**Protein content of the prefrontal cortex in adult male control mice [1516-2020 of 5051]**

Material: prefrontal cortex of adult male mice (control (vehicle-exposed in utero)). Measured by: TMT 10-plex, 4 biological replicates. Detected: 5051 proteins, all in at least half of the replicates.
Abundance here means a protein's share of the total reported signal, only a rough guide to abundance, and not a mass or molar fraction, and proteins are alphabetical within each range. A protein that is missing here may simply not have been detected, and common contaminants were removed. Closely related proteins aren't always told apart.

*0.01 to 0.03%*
• Aacs
• Abca8a/Abca9
• Abcd3
• Abhd16a
• Acadm
• Acat2
• Acbd6
• Acin1
• Acot11
• Acsf2
• Acss2
• Actl6b
• Actr3b
• Acy1
• Acyp1
• Adam23
• Adcy2
• Adcy9
• Adgrb3
• Adgrl1
• Adgrl3
• Adsl
• Afg1l
• Ago2
• Agrn
• Ahcyl2
• Aimp1
• Aimp2
• Ak4
• Akt1
• Akt3
• Alad
• Aldh18a1
• Aldh7a1
• Alg2
• Ampd2
• Anln
• Anxa11
• Anxa2
• Ap1m1
• Apex1
• Api5
• Aplp1
• Aqp4
• Arap1
• Arhgap23
• Arhgef11
• Arhgef12
• Armc6
• Armc8
• Arpc4
• Arrb1
• Arvcf
• As3mt
• Asns
• Aspa
• Aspscr1
• Atcay
• Atl2
• Atp9a
• Atxn2
• Bag6
• Bcas3
• Begain
• Bltp3b
• Blvra
• Bmpr2
• Brk1
• Bsg
• Bub3
• C3
• Cacna1a
• Cacna1b
• Cacna2d2
• Cacng8
• Cadps2
• Calcoco1
• Camkk1
• Cat
• Ccny
• Ccsap
• Cd47
• Cdc42ep4
• Cdh11
• Cdh2
• Cdipt
• Cdk14
• Cdk18
• Chmp1a
• Chmp2a
• Chordc1
• Chtop
• Clint1
• Clpb
• Cluh
• Clybl
• Cnr1
• Cntfr
• Cntnap2
• Coa7
• Coasy
• Copb1
• Copg2
• Cops2
• Cops5
• Cops7a
• Coq9
• Coro2a
• Cox7a2l
• Cpd
• Cpeb3
• Cplx1
• Cpne1
• Cpne4
• Cpne5
• Crat
• Creld1
• Crip2
• Cryl1
• Cyb5r3
• Cyfip1
• Cyld
• Cyp46a1
• Daam1
• Dcps
• Dctn4
• Ddx42
• Dek
• Dgkg
• Dhrs1
• Dhrs4
• Dhx30
• Diras1
• Dis3l2
• Dkk3
• Dlgap2
• Dmd
• Dnajb1
• Dnajc8
• Dnal1
• Drg2
• Dync1i2
• Ech1
• Eci1
• Eci2/Eci3
• Ecpas
• Efl1
• Ehbp1
• Ehd4
• Eif1ax
• Eif2s2
• Eipr1
• Elp1
• Emc1
• Eml1
• Eml2
• Endod1
• Ephb3
• Epn2
• Erh
• Evi5l
• Evl
• Fabp7
• Faf2
• Fahd1
• FAM120A
• Fam162a
• Fam169a
• Fam98b
• Fgg
• Fkbp1a
• Fkbp3
• Fkbp8
• Fmnl1
• Fmr1
• Fnbp1
• Fsd1l
• Gaa
• Gabarapl2
• Gabrb3
• Gapvd1
• Garnl3
• Gde1
• Get3
• Gipc1
• Glrx3
• Gltp
• Gnai1
• Gnaq
• Gng12
• Gng2
• Gng7
• Gorasp2
• Grik3
• Grm1
• Gsr
• Gtf2i
• Hagh
• Hcfc1
• Hdac6
• Hibadh
• Hmga1
• Hmgcl
• Hmgcs1
• Hnmt
• Hpcal4
• Hpx
• Hycc2
• Iars1
• Ide
• Igsf21
• Ilf2
• Ilk
• Ilkap
• Inpp1
• Ist1
• Itgav
• Jph1
• Jph3
• Kbtbd11
• Kcnq2
• Khdrbs3
• Kiaa1549
• Kifap3
• Kpna3
• Lcmt1
• Lmtk3
• Lrp1b
• Lrrc40
• Lrrc59
• Luc7l2
• Lxn
• Lypla2
• Lztfl1
• Lzts1
• M6pr
• Map2k6
• Map3k5
• Map4k4
• Map6d1
• Map7
• Mark1
• Mat2b
• Matn4
• Mettl26
• Mff
• Mia3
• Micu1
• Micu3
• Mlec
• Mmaa
• Mobp
• Mpc1
• Mprip
• Mpst
• Mtch1
• Mtco2
• Mtmr2
• Mtx1
• Mtx2
• Myo1b
• Myo1d
• Nampt
• Nans
• Nars1
• Ncln
• Ndel1
• Ndrg1
• Ndufa13
• Ndufaf2
• Ndufb3
• Ndufb4
• Ndufb5
• Ndufb8
• Nfs1
• Nfu1
• Niban2
• Nid1
• Nif3l1
• Nit2
• Nlgn3
• Nln
• Nmt2
• Nolc1
• Nomo1
• Nucks1
• Numa1
• Numb
• Nwd2
• Ociad2
• Ocrl
• Ogfr
• Olfm2
• Omg
• Oplah
• Osbp
• P2ry12
• Pabpc4
• Padi2
• Pam
• Papss1
• Pcdh10
• Pdcd5
• Pde1a
• Pde4d
• Pdpr
• Pfdn2
• Pfdn6
• Pfkl
• Pgap1
• Pgls
• Pgm3
• Pik3r1
• Pin1
• Plcg1
• Plch2
• Plppr3
• Plxnb1
• Plxnb2
• Pmpcb
• Pnp
• Ppif
• Ppil1
• Ppp1r12b
• Ppp1r1b
• Ppp2r5a
• Prkar1b
• Prodh
• Prp4k
• Prpf19
• Prpf8
• Prpsap1
• Prune1
• Prxl2a
• Prxl2b
• Psmd4
• Psmd7
• Ptbp2
• Ptgr3
• Ptpn23
• Ptpra
• Ptprn2
• Puf60
• Purg
• Pycr3
• Ester hydrolase C11orf54 homolog (Q91V76)
• Qki
• Rab11fip5
• Rab1b
• Rab24
• Rab3gap1
• Rab5a
• Rab5c
• Rab6b
• Rabl6
• Rac3
• Rae1
• Ralbp1
• Raly
• Ranbp3
• Rasa3
• Rasal2
• Rasgrf1
• Rbbp9
• Rbm25
• Reep1
• Reep5
• Reps1
• Rexo2
• Rftn2
• Rgs7
• Rin1
• Rnpep
• Rpl15
• Rpl18
• Rpl19
• Rpl21
• Rpl24
• Rpl28
• Rpl32
• Rpl36a
• Rps21
• Rps28
• Rps5
• Rpsa
• Rundc3a
• Ruvbl2
• S100a13
• Sacs
• Sap18
• Sar1a
• Sbds
• Scamp3
• Scaper
• Scfd1
• Scg3
• Scn2b
• Sdhc
• Sec23a
• Sec23ip
• Sec24c
• Sec62
• Septin4
• Serpina3k
• Serpinb6
• Sestd1
• Sgsm1
• Sgtb
• Sh3kbp1
• Shmt2
• Sik3
• Slc12a6
• Slc16a1
• Slc1a4
• Slc24a2
• Slc25a25
• Slc25a27
• Slc25a46
• Slc25a51
• Slc27a4
• Slc2a13
• Slc30a9
• Slc7a8
• Smap1
• Smap2
• Smc1a
• Smc3
• Smpd3
• Sms
• Snrnp70
• Snrpa1
• Snta1
• Sort1
• Sparcl1
• Spcs2
• Sphkap
• Srp54
• Srp68
• Srp72
• Srr
• Srsf4
• Srsf5
• Srsf7
• Stk39
• Stt3a
• Suclg2
• Syn3
• Syngr3
• Syt12
• Tacc1
• Tagln2
• Tanc2
• Tars3
• Tbc1d10b
• Tcof1
• Tecpr1
• Tfrc
• Them6
• Thnsl1
• Thsd7a
• Thumpd1
• Timm50
• Timm8a1
• Timm9
• Tjp2
• Tmco1
• Tmem30a
• Tmx2
• Tmx3
• Tollip
• Tpd52
• Tppp3
• Traf3
• Trappc10
• Trappc3
• Trappc8
• Trappc9
• Trp53i11
• Tsc1
• Tsfm
• Tsg101
• Tsn
• Ttc1
• Ttyh3
• Twf2
• U2af2
• Uba3
• Ube2l3
• Ube2z
• Usp11
• Usp47
• Vat1
• Vcam1
• Vgf
• Vps13a
• Vps28
• Vps33a
• Vps50
• Vps52
• Vta1
• Wasl
• Wdr44
• Xrn2
• Ylpm1
• Zyx